== Cryptococcus neoformans CNAG_01153 – Small subunit ribosomal protein S13e ==

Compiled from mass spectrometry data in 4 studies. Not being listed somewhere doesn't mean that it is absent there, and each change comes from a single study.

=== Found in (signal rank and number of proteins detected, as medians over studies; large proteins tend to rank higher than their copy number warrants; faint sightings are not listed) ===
cultured cells	rank 48 of 2700 (3 studies, 35 to 110)

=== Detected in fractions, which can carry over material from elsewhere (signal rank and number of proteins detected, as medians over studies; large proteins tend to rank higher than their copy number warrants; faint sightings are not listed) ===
cultured cells, cytoplasm	rank 200 of 820 (1 study)

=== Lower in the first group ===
Cryptococcus neoformans KN99 cells | DMEM at 37°C and 5% CO2 vs YPD at 30°C, wild type | 2.4x (n=4)